Title: Proteins in laser-microdissected glomeruli from control human kidney biopsies (1 to 266 of 1863)

Glomeruli were isolated by laser microdissection from formalin-fixed, paraffin-embedded control kidney tissue. They serve as the reference against which biopsies with C3 glomerulopathy were compared. The glomerulus filters blood through a basement membrane supported by podocytes, endothelial and mesangial cells.

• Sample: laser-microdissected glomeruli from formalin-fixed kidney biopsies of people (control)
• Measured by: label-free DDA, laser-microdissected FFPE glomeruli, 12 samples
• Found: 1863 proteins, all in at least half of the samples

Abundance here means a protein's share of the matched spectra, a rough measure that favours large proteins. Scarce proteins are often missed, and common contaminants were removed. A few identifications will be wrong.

1. ACTG1, Actin, cytoplasmic 2 [1.8%]
2. ACTN4, Alpha-actinin-4 [1.7%]
3. HSPG2, Basement membrane-specific heparan sulfate proteoglycan core protein [1.6%]
4. LAMA5, Laminin subunit alpha-5 [1.5%]
5. ALB, Albumin [1.5%]
6. TLN1, Talin-1 [1.3%]
7. PLEC, Plectin [1.3%]
8. AHNAK, Neuroblast differentiation-associated protein AHNAK [1.2%]
9. LAMB4/LAMB2, Laminin subunit beta-4 [1.1%]
10. COL6A3, Collagen alpha-3(VI) chain [1.1%]
11. FLNA, Filamin-A [1%]
12. HBB, Hemoglobin subunit beta [0.87%]
13. SPTBN1, Spectrin beta chain, non-erythrocytic 1 [0.77%]
14. AGRN, Agrin [0.74%]
15. FN1, Fibronectin [0.74%]
16. VCL, Vinculin [0.68%]
17. HBZ/HBA1, Hemoglobin subunit zeta [0.66%]
18. NID1, Nidogen-1 [0.66%]
19. METTL18/C3, Histidine protein methyltransferase 1 homolog [0.62%]
20. NES, Nestin [0.57%]
21. DYNC1H1, Cytoplasmic dynein 1 heavy chain 1 [0.56%]
22. CLTC, Clathrin heavy chain 1 [0.55%]
23. TUBB4B, Tubulin beta-4B chain [0.52%]
24. ANXA2P2/ANXA2, Putative annexin A2-like protein [0.46%]
25. IQGAP2, Ras GTPase-activating-like protein IQGAP2 [0.42%]
26. TUBA3C/TUBA3D/TUBA3E/…, Tubulin alpha-3C chain [0.41%]
27. FBN1, Fibrillin-1 [0.4%]
28. TJP1, Tight junction protein 1 [0.4%]
29. GAPDHS/GAPDH, Glyceraldehyde-3-phosphate dehydrogenase, testis-specific [0.36%]
30. MME, Neprilysin [0.35%]
31. COL6A1, Collagen alpha-1(VI) chain [0.34%]
32. COL4A2, Collagen alpha-2(IV) chain [0.32%]
33. MYO1C, Unconventional myosin-Ic [0.31%]
34. MSN, Moesin [0.3%]
35. EHD3, EH domain-containing protein 3 [0.3%]
36. IQGAP1/IQGAP3, Ras GTPase-activating-like protein IQGAP1 [0.29%]
37. HSPA1A/HSPA1B, Heat shock 70 kDa protein 1A [0.29%]
38. FLNB, Filamin-B [0.29%]
39. ATP5F1B, ATP synthase F(1) complex subunit beta, mitochondrial [0.28%]
40. COL4A3, Collagen alpha-3(IV) chain [0.28%]
41. PDLIM2, PDZ and LIM domain protein 2 [0.28%]
42. C4A, Complement C4-A [0.28%]
43. VCP, Transitional endoplasmic reticulum ATPase [0.27%]
44. TF, Serotransferrin [0.27%]
45. A2M, Alpha-2-macroglobulin [0.26%]
46. HSPA8, Heat shock cognate 71 kDa protein [0.26%]
47. TNS2, Tensin-2 [0.26%]
48. COL4A1, Collagen alpha-1(IV) chain [0.25%]
49. PKM, Pyruvate kinase PKM [0.25%]
50. COL4A4, Collagen alpha-4(IV) chain [0.25%]
51. FGA, Fibrinogen alpha chain [0.25%]
52. PGK1/PGK2, Phosphoglycerate kinase 1 [0.25%]
53. UBA1, Ubiquitin-like modifier-activating enzyme 1 [0.24%]
54. FERMT2, Fermitin family homolog 2 [0.24%]
55. HSP90AA1/HSP90AA2P/HSP90AB4P/…, Heat shock protein HSP 90-alpha [0.24%]
56. UTRN/DRP2, Utrophin [0.24%]
57. TNS1, Tensin-1 [0.23%]
58. COL18A1, Collagen alpha-1(XVIII) chain [0.23%]
59. SYNPO, Synaptopodin [0.23%]
60. FGB, Fibrinogen beta chain [0.23%]
61. ANXA6, Annexin A6 [0.23%]
62. HSP90B1/HSP90B2P, Endoplasmin [0.23%]
63. ENO1, Alpha-enolase [0.22%]
64. DPYSL2, Dihydropyrimidinase-related protein 2 [0.22%]
65. H2BC11/H2BC3/H2BC21/…, Histone H2B type 1-J [0.21%]
66. INF2, Inverted formin-2 [0.21%]
67. ANXA1, Annexin A1 [0.21%]
68. ITGB1, Integrin beta-1 [0.2%]
69. H4C1, Histone H4 [0.2%]
70. PPIA, Peptidyl-prolyl cis-trans isomerase A [0.2%]
71. ILK, Scaffold protein ILK [0.2%]
72. COL6A2, Collagen alpha-2(VI) chain [0.2%]
73. EEF2, Elongation factor 2 [0.2%]
74. PRDX6, Peroxiredoxin-6 [0.2%]
75. ATP5F1A, ATP synthase F(1) complex subunit alpha, mitochondrial [0.19%]
76. PDLIM5, PDZ and LIM domain protein 5 [0.19%]
77. PLS3/PLS1, Plastin-3 [0.19%]
78. BCAM, Basal cell adhesion molecule [0.19%]
79. ACTN1, Alpha-actinin-1 [0.19%]
80. TINAGL1, Tubulointerstitial nephritis antigen-like [0.19%]
81. HNRNPK, Heterogeneous nuclear ribonucleoprotein K [0.19%]
82. DSP, Desmoplakin [0.19%]
83. HSPA5, Endoplasmic reticulum chaperone BiP [0.18%]
84. MYO1B, Unconventional myosin-Ib [0.18%]
85. GANAB, Neutral alpha-glucosidase AB [0.18%]
86. PDIA3, Protein disulfide-isomerase A3 [0.18%]
87. HADHA, Trifunctional enzyme subunit alpha, mitochondrial [0.17%]
88. FGG, Fibrinogen gamma chain [0.17%]
89. HSPB1, Heat shock protein beta-1 [0.17%]
90. YWHAE, 14-3-3 protein epsilon [0.17%]
91. CAND1, Cullin-associated NEDD8-dissociated protein 1 [0.17%]
92. ZNF185, Zinc finger protein 185 [0.17%]
93. MVP, Major vault protein [0.16%]
94. ATP1A1/ATP1A3/ATP4A/…, Sodium/potassium-transporting ATPase subunit alpha-1 [0.16%]
95. TPM4/CCDC57, Tropomyosin alpha-4 chain [0.16%]
96. TAGLN2, Transgelin-2 [0.16%]
97. ANXA5, Annexin A5 [0.16%]
98. TNNC2/CALM1/CALM2/…, Troponin C, skeletal muscle [0.16%]
99. HNRNPM, Heterogeneous nuclear ribonucleoprotein M [0.16%]
100. CAPN2, Calpain-2 catalytic subunit [0.16%]
101. CALD1, Caldesmon [0.16%]
102. CNDP2, Cytosolic non-specific dipeptidase [0.16%]
103. EEF1A1/EEF1A1P5, Elongation factor 1-alpha 1 [0.16%]
104. HNRNPA2B1, Heterogeneous nuclear ribonucleoproteins A2/B1 [0.16%]
105. ENPEP, Glutamyl aminopeptidase [0.16%]
106. LPP, Lipoma-preferred partner [0.16%]
107. MAGI2, Membrane-associated guanylate kinase, WW and PDZ domain-containing protein 2 [0.16%]
108. TNS3, Tensin-3 [0.15%]
109. NPHS1, Nephrin [0.15%]
110. TGM2/TGM4, Protein-glutamine gamma-glutamyltransferase 2 [0.15%]
111. HSPD1, 60 kDa heat shock protein, mitochondrial [0.15%]
112. PDCD6IP, Programmed cell death 6-interacting protein [0.15%]
113. LMNB2, Lamin-B2 [0.15%]
114. GDI2, Rab GDP dissociation inhibitor beta [0.15%]
115. YWHAZ, 14-3-3 protein zeta/delta [0.15%]
116. P4HB, Protein disulfide-isomerase [0.14%]
117. DPYSL3, Dihydropyrimidinase-related protein 3 [0.14%]
118. MYL6, Myosin light polypeptide 6 [0.14%]
119. XRCC6, X-ray repair cross-complementing protein 6 [0.14%]
120. NHERF2, Na(+)/H(+) exchange regulatory cofactor NHE-RF2 [0.14%]
121. TPI1, Triosephosphate isomerase [0.14%]
122. ACTR3/ACTR3C/ACTR3B, Actin-related protein 3 [0.14%]
123. MAP4, Microtubule-associated protein 4 [0.14%]
124. CAP1, Adenylyl cyclase-associated protein 1 [0.14%]
125. EZR, Ezrin [0.14%]
126. TNC, Tenascin [0.14%]
127. CAPNS1/CAPNS2, Calpain small subunit 1 [0.14%]
128. IGHG1, Immunoglobulin heavy constant gamma 1 [0.14%]
129. TUBB8B/TUBB, Tubulin beta 8B [0.14%]
130. NPNT, Nephronectin [0.14%]
131. FBLN1, Fibulin-1 [0.14%]
132. ITGAV, Integrin alpha-V [0.14%]
133. CTTN, Src substrate cortactin [0.14%]
134. HSP90AB1/HSP90AB3P, Heat shock protein HSP 90-beta [0.13%]
135. VTN, Vitronectin [0.13%]
136. PEBP1, Phosphatidylethanolamine-binding protein 1 [0.13%]
137. CALR, Calreticulin [0.13%]
138. MYL12B/MYL12A, Myosin regulatory light chain 12B [0.13%]
139. RNH1, Ribonuclease inhibitor [0.13%]
140. CTSD, Cathepsin D [0.13%]
141. CFH, Complement factor H [0.13%]
142. LMO7, LIM domain only protein 7 [0.13%]
143. TKT, Transketolase [0.13%]
144. UBB/UBC/RPS27A/…, Polyubiquitin-B [0.12%]
145. DHX9, ATP-dependent RNA helicase A [0.12%]
146. MYO1G/MYO1D, Unconventional myosin-Ig [0.12%]
147. AP2A1, AP-2 complex subunit alpha-1 [0.12%]
148. ACO2, Aconitate hydratase, mitochondrial [0.12%]
149. ASS1, Argininosuccinate synthase [0.12%]
150. TGFBI, Transforming growth factor-beta-induced protein ig-h3 [0.12%]
151. WDR1, WD repeat-containing protein 1 [0.12%]
152. PGAM2/PGAM1, Phosphoglycerate mutase 2 [0.12%]
153. LGALS1, Galectin-1 [0.12%]
154. PTBP1, Polypyrimidine tract-binding protein 1 [0.12%]
155. ALDOA, Fructose-bisphosphate aldolase A [0.12%]
156. PARK7, Parkinson disease protein 7 [0.12%]
157. NPHS2, Podocin [0.12%]
158. GLUD1/GLUD2, Glutamate dehydrogenase 1, mitochondrial [0.12%]
159. ARPC2, Actin-related protein 2/3 complex subunit 2 [0.12%]
160. GPI/SIX5, Glucose-6-phosphate isomerase [0.12%]
161. GSTP1, Glutathione S-transferase P [0.12%]
162. PFN1, Profilin-1 [0.12%]
163. RSU1, Ras suppressor protein 1 [0.12%]
164. FSCN1, Fascin [0.11%]
165. DYSF, Dysferlin [0.11%]
166. CSRP1, Cysteine and glycine-rich protein 1 [0.11%]
167. AP2B1, AP-2 complex subunit beta [0.11%]
168. HNRNPU, Heterogeneous nuclear ribonucleoprotein U [0.11%]
169. NID2, Nidogen-2 [0.11%]
170. CKAP4/ZFYVE19, Cytoskeleton-associated protein 4 [0.11%]
171. CAPZB, F-actin-capping protein subunit beta [0.11%]
172. ITGA3, Integrin alpha-3 [0.11%]
173. SEPTIN7/SEPTIN14, Septin-7 [0.11%]
174. PARVA, Alpha-parvin [0.11%]
175. IGHA1, Immunoglobulin heavy constant alpha 1 [0.11%]
176. ESYT1, Extended synaptotagmin-1 [0.11%]
177. SEPTIN2, Septin-2 [0.11%]
178. TAGLN, Transgelin [0.11%]
179. CLU, Clusterin [0.11%]
180. MYO1E, Unconventional myosin-Ie [0.11%]
181. SFPQ, Splicing factor, proline- and glutamine-rich [0.11%]
182. PPP2R1A/PPP2R1B, Serine/threonine-protein phosphatase 2A 65 kDa regulatory subunit A alpha isoform [0.11%]
183. PRDX2, Peroxiredoxin-2 [0.11%]
184. ALDH2, Aldehyde dehydrogenase, mitochondrial [0.11%]
185. RDX/SPECC1L, Radixin [0.11%]
186. KIRREL1, Kin of IRRE-like protein 1 [0.1%]
187. CYFIP1, Cytoplasmic FMR1-interacting protein 1 [0.1%]
188. IGHG3, Immunoglobulin heavy constant gamma 3 [0.1%]
189. IGHM, Immunoglobulin heavy constant mu [0.1%]
190. HSPA9, Stress-70 protein, mitochondrial [0.1%]
191. MDH2, Malate dehydrogenase, mitochondrial [0.1%]
192. ACTR2, Actin-related protein 2 [0.1%]
193. HNRNPA1L3/HNRNPA1/HNRNPA1L2, Heterogeneous nuclear ribonucleoprotein A1-like 3 [0.1%]
194. APOA4, Apolipoprotein A-IV [0.1%]
195. PALLD, Palladin [0.1%]
196. AMBP, Protein AMBP [0.1%]
197. RAP1BL/RAB3D/RAP1B, Ras-related protein Rap-1b-like protein [0.1%]
198. HSPA12A, Heat shock 70 kDa protein 12A [0.1%]
199. ALDH1A1, Aldehyde dehydrogenase 1A1 [0.1%]
200. EMILIN1, EMILIN-1 [0.1%]
201. HK1/HK2, Hexokinase-1 [0.1%]
202. FHL2, Four and a half LIM domains protein 2 [0.1%]
203. P0DOX7, Immunoglobulin kappa light chain [0.1%]
204. RRAS, Ras-related protein R-Ras [0.1%]
205. CAT, Catalase [0.099%]
206. CLIC6/CLIC5, Chloride intracellular channel protein 6 [0.099%]
207. CFL1, Cofilin-1 [0.099%]
208. H2AX, Histone H2AX [0.099%]
209. GNAT3/GNAI2/GNAT1, Guanine nucleotide-binding protein G(t) subunit alpha-3 [0.099%]
210. MYLK, Myosin light chain kinase, smooth muscle [0.099%]
211. APOA1, Apolipoprotein A-I [0.098%]
212. ACY1, Aminoacylase-1 [0.098%]
213. ARHGAP1, Rho GTPase-activating protein 1 [0.098%]
214. XRCC5, X-ray repair cross-complementing protein 5 [0.098%]
215. AKR1A1, Aldo-keto reductase family 1 member A1 [0.098%]
216. PARD3B, Partitioning defective 3 homolog B [0.097%]
217. NEBL, Nebulette [0.097%]
218. PRKDC, DNA-dependent protein kinase catalytic subunit [0.097%]
219. LDHA/LDHAL6A, L-lactate dehydrogenase A chain [0.097%]
220. ZYX, Zyxin [0.096%]
221. TEX15/HYOU1, Testis-expressed protein 15 [0.096%]
222. NCL, Nucleolin [0.096%]
223. LDHB, L-lactate dehydrogenase B chain [0.096%]
224. PRDX1, Peroxiredoxin-1 [0.096%]
225. DDX17, Probable ATP-dependent RNA helicase DDX17 [0.095%]
226. APOE, Apolipoprotein E [0.094%]
227. JUP, Junction plakoglobin [0.094%]
228. CRB2, Protein crumbs homolog 2 [0.094%]
229. HNRNPA3, Heterogeneous nuclear ribonucleoprotein A3 [0.093%]
230. SELENBP1, Methanethiol oxidase [0.093%]
231. ARF3/ARF1, ADP-ribosylation factor 3 [0.093%]
232. HP, Haptoglobin [0.093%]
233. PGD, 6-phosphogluconate dehydrogenase, decarboxylating [0.092%]
234. DCTN1, Dynactin subunit 1 [0.092%]
235. TCP1, T-complex protein 1 subunit alpha [0.092%]
236. ALDOB, Fructose-bisphosphate aldolase B [0.092%]
237. RPN1, Dolichyl-diphosphooligosaccharide--protein glycosyltransferase subunit 1 [0.092%]
238. DDX39B, Spliceosome RNA helicase DDX39B [0.092%]
239. PCBP1, Poly(rC)-binding protein 1 [0.091%]
240. ILF3, Interleukin enhancer-binding factor 3 [0.091%]
241. RHOA, Transforming protein RhoA [0.091%]
242. LASP1, LIM and SH3 domain protein 1 [0.091%]
243. RTN4, Reticulon-4 [0.091%]
244. CCT3, T-complex protein 1 subunit gamma [0.09%]
245. HBD, Hemoglobin subunit delta [0.09%]
246. EPB41L2, Band 4.1-like protein 2 [0.09%]
247. TGFB1I1, Transforming growth factor beta-1-induced transcript 1 protein [0.09%]
248. AKAP12, A-kinase anchor protein 12 [0.09%]
249. TNKS1BP1, 182 kDa tankyrase-1-binding protein [0.089%]
250. CANX, Calnexin [0.089%]
251. MACROH2A1, Core histone macro-H2A.1 [0.089%]
252. TMOD3, Tropomodulin-3 [0.089%]
253. CCT2, T-complex protein 1 subunit beta [0.088%]
254. S100A9, Protein S100-A9 [0.088%]
255. ESD, S-formylglutathione hydrolase [0.088%]
256. LAP3, Cytosol aminopeptidase [0.087%]
257. VPS35, Vacuolar protein sorting-associated protein 35 [0.087%]
258. GATM, Glycine amidinotransferase, mitochondrial [0.087%]
259. ALDH7A1, Alpha-aminoadipic semialdehyde dehydrogenase [0.086%]
260. HNRNPH1, Heterogeneous nuclear ribonucleoprotein H [0.086%]
261. SERPINA1/SERPINA2, Alpha-1-antitrypsin [0.086%]
262. SEPTIN6/SEPTIN11, Septin-6 [0.086%]
263. CYB5R3, NADH-cytochrome b5 reductase 3 [0.085%]
264. MAP1B, Microtubule-associated protein 1B [0.084%]
265. SERPINI2/SERPINB1, Serpin I2 [0.084%]
266. ITGA1, Integrin alpha-1 [0.084%]

Basement membrane proteins (perlecan, laminin α5 and β2, agrin, nidogen-1, type IV collagen α1–α3) dominate together with podocyte proteins such as α-actinin-4, nestin and neprilysin, and the endothelial protein EH domain-containing protein 3. Hemoglobin and albumin reflect blood held in the glomerular capillaries.